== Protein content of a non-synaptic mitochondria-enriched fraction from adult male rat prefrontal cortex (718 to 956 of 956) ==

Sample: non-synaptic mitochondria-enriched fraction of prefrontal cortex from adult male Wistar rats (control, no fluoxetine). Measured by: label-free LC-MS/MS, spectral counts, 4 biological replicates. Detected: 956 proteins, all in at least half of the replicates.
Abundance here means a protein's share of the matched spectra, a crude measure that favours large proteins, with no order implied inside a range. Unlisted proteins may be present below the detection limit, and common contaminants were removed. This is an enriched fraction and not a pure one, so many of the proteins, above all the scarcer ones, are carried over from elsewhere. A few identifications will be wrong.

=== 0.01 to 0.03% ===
* A1i3 – Alpha-1-inhibitor 3 [P14046]
* Abhd14b – Putative protein-lysine deacylase ABHD14B [Q6DGG1]
* Acaa2 – 3-ketoacyl-CoA thiolase, mitochondrial [P13437]
* Acads – Short-chain specific acyl-CoA dehydrogenase, mitochondrial [P15651]
* Acat2 – Acetyl-CoA acetyltransferase, cytosolic [Q5XI22]
* Add3 – Gamma-adducin [Q62847]
* Afdn – Afadin [O35889]
* Aldh1b1 – Aldehyde dehydrogenase X, mitochondrial [Q66HF8]
* Aldh4a1 – Delta-1-pyrroline-5-carboxylate dehydrogenase, mitochondrial [P0C2X9]
* Anp32b – Acidic leucine-rich nuclear phosphoprotein 32 family member B [Q9EST6]
* Armc5 – Armadillo repeat-containing protein 5 [Q5PQP9]
* Arpc5 – Actin-related protein 2/3 complex subunit 5 [Q4KLF8]
* Aspa – Aspartoacylase [Q9R1T5]
* Atcay – Caytaxin [Q1M168]
* Atg3 – Ubiquitin-like-conjugating enzyme ATG3 [Q6AZ50]
* Atp1b2 – Sodium/potassium-transporting ATPase subunit beta-2 [P13638]
* Atp2b4 – Plasma membrane calcium-transporting ATPase 4 [Q64542]
* Atp5mf – ATP synthase F(0) complex subunit f, mitochondrial [D3ZAF6]
* Atp5po – ATP synthase peripheral stalk subunit OSCP, mitochondrial [Q06647]
* Bdh1 – D-beta-hydroxybutyrate dehydrogenase, mitochondrial [P29147]
* C3 – Complement C3 [P01026]
* Camk1 – Calcium/calmodulin-dependent protein kinase type 1 [Q63450]
* Capns1 – Calpain small subunit 1 [Q64537]
* Cask – Peripheral plasma membrane protein CASK [Q62915]
* Cbs – Cystathionine beta-synthase [P32232]
* Cd200 – OX-2 membrane glycoprotein [P04218]
* Cend1 – Cell cycle exit and neuronal differentiation protein 1 [Q5FVI4]
* Clip2 – CAP-Gly domain-containing linker protein 2 [O55156]
* Cops3 – COP9 signalosome complex subunit 3 [Q68FW9]
* Cox4i1 – Cytochrome c oxidase subunit 4 isoform 1, mitochondrial [P10888]
* Cox5b – Cytochrome c oxidase subunit 5B, mitochondrial [P12075]
* Cpq – Carboxypeptidase Q [Q6IRK9]
* Crat – Carnitine O-acetyltransferase [Q704S8]
* Cspg4 – Chondroitin sulfate proteoglycan 4 [Q00657]
* Cspg5 – Chondroitin sulfate proteoglycan 5 [Q9ERQ6]
* Ctbp1 – C-terminal-binding protein 1 [Q9Z2F5]
* Dctn4 – Dynactin subunit 4 [Q9QUR2]
* Ddx39a/Ddx39b – ATP-dependent RNA helicase DDX39A [Q5U216]
* Decr1 – 2,4-dienoyl-CoA reductase [(3E)-enoyl-CoA-producing], mitochondrial [Q64591]
* Dnm2 – Dynamin-2 [P39052]
* Dpp10 – Inactive dipeptidyl peptidase 10 [Q6Q629]
* Dync1i1 – Cytoplasmic dynein 1 intermediate chain 1 [Q63100]
* Dync1i2 – Cytoplasmic dynein 1 intermediate chain 2 [Q62871]
* Eci1 – Enoyl-CoA delta isomerase 1, mitochondrial [P23965]
* Ehd1 – EH domain-containing protein 1 [Q641Z6]
* Eif2s3y/Eif2s3 – Eukaryotic translation initiation factor 2 subunit 3, Y-linked [C9WPN6]
* Eif3a – Eukaryotic translation initiation factor 3 subunit A [Q1JU68]
* Eif5 – Eukaryotic translation initiation factor 5 [Q07205]
* Eif6 – Eukaryotic translation initiation factor 6 [Q3KRD8]
* Eloc – Elongin-C [P83941]
* Enpp5 – Ectonucleotide pyrophosphatase/phosphodiesterase family member 5 [P84039]
* Etfa – Electron transfer flavoprotein subunit alpha, mitochondrial [P13803]
* Etfb – Electron transfer flavoprotein subunit beta [Q68FU3]
* Fis1 – Mitochondrial fission 1 protein [P84817]
* Folh1 – Glutamate carboxypeptidase 2 [P70627]
* Galm – Galactose mutarotase [Q66HG4]
* Gmpr – GMP reductase 1 [Q9Z244]
* Gripap1 – GRIP1-associated protein 1 [Q9JHZ4]
* Gsk3a – Glycogen synthase kinase-3 alpha [P18265]
* Gsk3b – Glycogen synthase kinase-3 beta [P18266]
* Gss – Glutathione synthetase [P46413]
* Gsta6 – Glutathione S-transferase A6 [Q6AXY0]
* H1-5 – Histone H1.5 [D3ZBN0]
* H2bc1 – Histone H2B type 1 [Q00715]
* Hagh – Hydroxyacylglutathione hydrolase, mitochondrial [O35952]
* Hmgcs1 – Hydroxymethylglutaryl-CoA synthase, cytoplasmic [P17425]
* Hnrnpa1 – Heterogeneous nuclear ribonucleoprotein A1 [P04256]
* Hnrnpu – Heterogeneous nuclear ribonucleoprotein U [Q6IMY8]
* Hsd17b10 – 3-hydroxyacyl-CoA dehydrogenase type-2 [O70351]
* Iah1 – Isoamyl acetate-hydrolyzing esterase 1 homolog [Q711G3]
* Ide – Insulin-degrading enzyme [P35559]
* Impdh2 – Inosine-5'-monophosphate dehydrogenase 2 [E9PU28]
* Kars1 – Lysine--tRNA ligase [Q5XIM7]
* Kcnab2 – Voltage-gated potassium channel subunit beta-2 [P62483]
* Kif1a/Kif1c/Kif1b – Kinesin-like protein KIF1A [F1M4A4]
* Kras – GTPase KRas [P08644]
* Kyat3 – Kynurenine--oxoglutarate transaminase 3 [Q58FK9]
* Lgi1 – Leucine-rich glioma-inactivated protein 1 [Q8K4Y5]
* Lhpp – Phospholysine phosphohistidine inorganic pyrophosphate phosphatase [Q5I0D5]
* Lonp1 – Lon protease homolog, mitochondrial [Q924S5]
* Lrp1 – Prolow-density lipoprotein receptor-related protein 1 [G3V928]
* Map1s – Microtubule-associated protein 1S [P0C5W1]
* Mapk3 – Mitogen-activated protein kinase 3 [P21708]
* Mapk8/Mapk9/Mapk10/… – Mitogen-activated protein kinase 8 [P49185]
* Marcksl1 – MARCKS-related protein [Q9EPH2]
* Mat2b – Methionine adenosyltransferase 2 subunit beta [Q5U2R0]
* Metap2 – Methionine aminopeptidase 2 [P38062]
* Mgll – Monoglyceride lipase [Q8R431]
* Mink1 – Misshapen-like kinase 1 [F1LP90]
* Mog – Myelin-oligodendrocyte glycoprotein [Q63345]
* Mpi – Mannose-6-phosphate isomerase [Q68FX1]
* Mpst – 3-mercaptopyruvate sulfurtransferase [P97532]
* Mt-co2 – Cytochrome c oxidase subunit 2 [P00406]
* Nadk2 – NAD kinase 2, mitochondrial [Q1HCL7]
* Ncald – Neurocalcin-delta [Q5PQN0]
* Ndrg4 – Protein NDRG4 [Q9Z2L9]
* Ndufa10 – NADH dehydrogenase [ubiquinone] 1 alpha subcomplex subunit 10, mitochondrial [Q561S0]
* Nefm – Neurofilament medium polypeptide [P12839]
* Nell2 – Protein kinase C-binding protein NELL2 [Q62918]
* Nenf – Neudesin [Q6IUR5]
* Ngef – Ephexin-1 [Q5BKC9]
* Niban2 – Protein Niban 2 [B4F7E8]
* Nono – Non-POU domain-containing octamer-binding protein [Q5FVM4]
* Nptxr – Neuronal pentraxin receptor [O35764]
* Oga – Protein O-GlcNAcase [Q8VIJ5]
* P01835 – Ig kappa chain C region, B allele
* Pa2g4 – Proliferation-associated protein 2G4 [Q6AYD3]
* Pafah1b3 – Platelet-activating factor acetylhydrolase IB subunit alpha1 [O35263]
* Pcsk1n – ProSAAS [Q9QXU9]
* Pdk1 – [Pyruvate dehydrogenase (acetyl-transferring)] kinase isozyme 1, mitochondrial [Q63065]
* Pgp – Glycerol-3-phosphate phosphatase [D3ZDK7]
* Phb1 – Prohibitin 1 [P67779]
* Pitpnm1 – Membrane-associated phosphatidylinositol transfer protein 1 [Q5U2N3]
* Plcb4 – 1-phosphatidylinositol 4,5-bisphosphate phosphodiesterase beta-4 [Q9QW07]
* Pmpcb – Mitochondrial-processing peptidase subunit beta [Q03346]
* Ppm1a/Ppm1b – Protein phosphatase 1A [P20650]
* Ppm1f – Protein phosphatase 1F [Q9WVR7]
* Ppp1cc – Serine/threonine-protein phosphatase PP1-gamma catalytic subunit [P63088]
* Ppp1r11 – E3 ubiquitin-protein ligase PPP1R11 [Q6MFY6]
* Ppp1r9a – Neurabin-1 [O35867]
* Ppp6c – Serine/threonine-protein phosphatase 6 catalytic subunit [Q64620]
* Ppt1 – Palmitoyl-protein thioesterase 1 [P45479]
* Prkca – Protein kinase C alpha type [P05696]
* Prpf19 – Pre-mRNA-processing factor 19 [Q9JMJ4]
* Prune1 – Exopolyphosphatase PRUNE1 [Q6AYG3]
* Psmb7 – Proteasome subunit beta type-7 [Q9JHW0]
* Pspc1 – Paraspeckle component 1 [Q4KLH4]
* Pvalb – Parvalbumin alpha [P02625]
* Rab21 – Ras-related protein Rab-21 [Q6AXT5]
* Rapgef2 – Rap guanine nucleotide exchange factor 2 [F1M386]
* Rgn – Regucalcin [Q03336]
* Rhob – Rho-related GTP-binding protein RhoB [P62747]
* Rnh1 – Ribonuclease inhibitor [P29315]
* Rpl11 – Large ribosomal subunit protein uL5 [P62914]
* Rpl17 – Large ribosomal subunit protein uL22 [P24049]
* Rpl18a – Large ribosomal subunit protein eL20 [P62718]
* Rpl21 – Large ribosomal subunit protein eL21 [P20280]
* Rpl22 – Large ribosomal subunit protein eL22 [P47198]
* Rpl23a – Large ribosomal subunit protein uL23 [P62752]
* Rpl24 – Large ribosomal subunit protein eL24 [P83732]
* Rpl35 – Large ribosomal subunit protein uL29 [P17078]
* Rpl9 – Large ribosomal subunit protein uL6 [P17077]
* Rplp0 – Large ribosomal subunit protein uL10 [P19945]
* Rplp1 – Large ribosomal subunit protein P1 [P19944]
* Rps10 – Small ribosomal subunit protein eS10 [P63326]
* Rps19 – Small ribosomal subunit protein eS19 [P17074]
* Rps21 – Small ribosomal subunit protein eS21 [P05765]
* Rps26 – Small ribosomal subunit protein eS26 [P62856]
* Rps28 – Small ribosomal subunit protein eS28 [P62859]
* Rps5 – Small ribosomal subunit protein uS7 [P24050]
* Rras – Ras-related protein R-Ras [D3Z8L7]
* Rtn3 – Reticulon-3 [Q6RJR6]
* Scpep1 – Retinoid-inducible serine carboxypeptidase [Q920A6]
* Serpina1 – Alpha-1-antiproteinase [P17475]
* Sgtb – Small glutamine-rich tetratricopeptide repeat-containing protein beta [Q80W98]
* Slc25a5 – ADP/ATP translocase 2 [Q09073]
* Slc2a3 – Solute carrier family 2, facilitated glucose transporter member 3 [Q07647]
* Slc4a4 – Electrogenic sodium bicarbonate cotransporter 1 [Q9JI66]
* Slc6a1 – Sodium- and chloride-dependent GABA transporter 1 [P23978]
* Slc8a2 – Sodium/calcium exchanger 2 [P48768]
* Srr – Serine racemase [Q76EQ0]
* Sub1 – Activated RNA polymerase II transcriptional coactivator p15 [Q63396]
* Sult4a1 – Sulfotransferase 4A1 [P63047]
* Sv2b – Synaptic vesicle glycoprotein 2B [Q63564]
* Syngap1 – Ras/Rap GTPase-activating protein SynGAP [Q9QUH6]
* Syt2 – Synaptotagmin-2 [P29101]
* Taok1 – Serine/threonine-protein kinase TAO1 [O88664]
* Tars1 – Threonine--tRNA ligase 1, cytoplasmic [Q5XHY5]
* Them4 – Acyl-coenzyme A thioesterase THEM4 [Q566R0]
* Tiprl – TIP41-like protein [A2VCX1]
* Tjp1 – Tight junction protein ZO-1 [A0A0G2K2P5]
* Tomm34 – Mitochondrial import receptor subunit TOM34 [Q3KRD5]
* Tubb2b – Tubulin beta-2B chain [Q3KRE8]
* Txn – Thioredoxin [P11232]
* Ube2v2 – Ubiquitin-conjugating enzyme E2 variant 2 [Q7M767]
* Uqcrc1 – Cytochrome b-c1 complex subunit 1, mitochondrial [Q68FY0]
* Uqcrfs1 – Cytochrome b-c1 complex subunit Rieske, mitochondrial [P20788]
* Uso1 – General vesicular transport factor p115 [P41542]
* Vcpip1 – Deubiquitinating protein VCPIP1 [Q8CF97]
* Wasl – Actin nucleation-promoting factor WASL [O08816]
* Wdr44 – WD repeat-containing protein 44 [Q9R037]

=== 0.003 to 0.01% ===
* Acot2/Acot1 – Acyl-coenzyme A thioesterase 2, mitochondrial [O55171]
* Acsl1 – Long-chain-fatty-acid--CoA ligase 1 [P18163]
* Adprh – ADP-ribosylhydrolase ARH1 [Q02589]
* Ak4 – Adenylate kinase 4, mitochondrial [Q9WUS0]
* Anp32e – Acidic leucine-rich nuclear phosphoprotein 32 family member E [Q5XIE0]
* Ap1m1 – AP-1 complex subunit mu-1 [Q32Q06]
* Arrb1 – Beta-arrestin-1 [P29066]
* Asap1 – Arf-GAP with SH3 domain, ANK repeat and PH domain-containing protein 1 [Q1AAU6]
* Ass1 – Argininosuccinate synthase [P09034]
* Atxn10 – Ataxin-10 [Q9ER24]
* Caskin1 – Caskin-1 [Q8VHK2]
* Copb2 – Coatomer subunit beta' [O35142]
* Cpt2 – Carnitine O-palmitoyltransferase 2, mitochondrial [P18886]
* Csde1 – Cold shock domain-containing protein E1 [P18395]
* Eif4h – Eukaryotic translation initiation factor 4H [Q5XI72]
* Eml2 – Echinoderm microtubule-associated protein-like 2 [Q6P6T4]
* Frrs1l – DOMON domain-containing protein FRRS1L [D3ZE85]
* Gcsh – Glycine cleavage system H protein, mitochondrial [Q5I0P2]
* Gpr158 – Metabotropic glycine receptor [D4A6L0]
* Hnrnph1 – Heterogeneous nuclear ribonucleoprotein H [Q8VHV7]
* Hpcal1 – Hippocalcin-like protein 1 [P62749]
* Kyat1 – Kynurenine--oxoglutarate transaminase 1 [Q08415]
* Msn – Moesin [O35763]
* Mthfd1 – C-1-tetrahydrofolate synthase, cytoplasmic [P27653]
* Necab1 – N-terminal EF-hand calcium-binding protein 1 [Q9ESB5]
* Ntrk2 – BDNF/NT-3 growth factors receptor [Q63604]
* Olfm1 – Noelin [Q62609]
* P56571 – ES1 protein homolog, mitochondrial
* Pcca – Propionyl-CoA carboxylase alpha chain, mitochondrial [P14882]
* Pcyt2 – Ethanolamine-phosphate cytidylyltransferase [O88637]
* Plbd2 – Putative phospholipase B-like 2 [Q4QQW8]
* Pnpo – Pyridoxine-5'-phosphate oxidase [O88794]
* Por – NADPH--cytochrome P450 reductase [P00388]
* Prkce – Protein kinase C epsilon type [P09216]
* Prkcg – Protein kinase C gamma type [P63319]
* Prpsap2/Prpsap1 – Phosphoribosyl pyrophosphate synthase-associated protein 2 [O08618]
* Psme1 – Proteasome activator complex subunit 1 [Q63797]
* Rabggta – Geranylgeranyl transferase type-2 subunit alpha [Q08602]
* Ralb – Ras-related protein Ral-B [P36860]
* Rasa1 – Ras GTPase-activating protein 1 [P50904]
* Ric8b/Ric8a – Chaperone Ric-8B [Q80ZG0]
* Ruvbl1 – RuvB-like 1 [P60123]
* Sdhb – Succinate dehydrogenase [ubiquinone] iron-sulfur subunit, mitochondrial [P21913]
* Sec31a – Protein transport protein Sec31A [Q9Z2Q1]
* Serbp1 – SERPINE1 mRNA-binding protein 1 [Q6AXS5]
* Shroom2 – Protein Shroom2 [Q7TP36]
* Skic8 – Superkiller complex protein 8 [Q4V7A0]
* Snx1 – Sorting nexin-1 [Q99N27]
* Tomm70 – Mitochondrial import receptor subunit TOM70 [Q75Q39]
* Tpm4 – Tropomyosin alpha-4 chain [P09495]
* Trap1 – Heat shock protein 75 kDa, mitochondrial [Q5XHZ0]
* Uggt1 – UDP-glucose:glycoprotein glucosyltransferase 1 [Q9JLA3]
* Uqcrc2 – Cytochrome b-c1 complex subunit 2, mitochondrial [P32551]
* Usp7 – Ubiquitin carboxyl-terminal hydrolase 7 [Q4VSI4]
* Vapa – Vesicle-associated membrane protein-associated protein A [Q9Z270]
* Wars1 – Tryptophan--tRNA ligase, cytoplasmic [Q6P7B0]
* Xpo1 – Exportin-1 [Q80U96]
* Zwint – Outer kinetochore KNL1 complex subunit ZWINT [Q8VIL3]